DPY30 (Uncharacterized protein), Gallus gallus

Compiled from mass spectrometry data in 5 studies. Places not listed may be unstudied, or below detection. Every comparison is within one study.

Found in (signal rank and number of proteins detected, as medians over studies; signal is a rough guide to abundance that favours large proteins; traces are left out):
brain | rank 2500 of 6300 (1 study)
DT40 cells | rank 2300 of 5100 (2 studies, 1900 to 2600)
liver | rank 2900 of 5300 (1 study)

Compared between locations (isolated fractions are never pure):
migrasomes (collagen) vs cell body, in Gallus gallus embryo cells: 2.1-fold lower (n=3)
migrasomes (trypsin) vs cell body, in Gallus gallus embryo cells: 2.2-fold lower (n=2)